**Arabidopsis thaliana RH27 (DEAD-box ATP-dependent RNA helicase 27)**

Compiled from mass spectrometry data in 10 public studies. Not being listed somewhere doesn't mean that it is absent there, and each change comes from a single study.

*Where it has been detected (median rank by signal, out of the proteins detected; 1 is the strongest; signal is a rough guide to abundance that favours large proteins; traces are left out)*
root — #2100 of 6200 (2 studies, 1300 to 2800)
whole plant — #4000 of 10000 (1 study)
seedling — #3000 of 5800 (3 studies, 2100 to 4000)

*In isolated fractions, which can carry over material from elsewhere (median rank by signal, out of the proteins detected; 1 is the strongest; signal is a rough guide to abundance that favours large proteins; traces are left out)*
root, plasma membrane — #1300 of 4800 (1 study)

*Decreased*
seeds of Arabidopsis thaliana accession Cvi-0 vs seeds of Arabidopsis thaliana accession Col-0 | Cvi-0 vs Col-0, imbibed seeds, monosomal fraction | 4.7× (n=3)
seeds of Arabidopsis thaliana accession Cvi-0 vs seeds of Arabidopsis thaliana accession Col-0 | Cvi-0 vs Col-0, imbibed seeds, polysomal fraction | 7× (n=3)

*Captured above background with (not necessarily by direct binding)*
anti-FLAG pull-downs from flowers of Arabidopsis thaliana | NRPD1-3xFLAG pull-down vs nrpd1-3 mutant without tag | quantified only in NRPD1 WT (n=3)
anti-GFP pull-downs from nuclear extracts of induced inflorescences of Arabidopsis thaliana pSPL:SPL-GFP pAP1:AP1-GR ap1 cal plants at 9 days after induction vs nuclear extracts of induced inflorescences of Arabidopsis thaliana pSPL:SPL-GFP pAP1:AP1-GR ap1 cal plants at 9 days after induction | SPL-GFP anti-GFP pull-down vs input | 3.6× (n=4)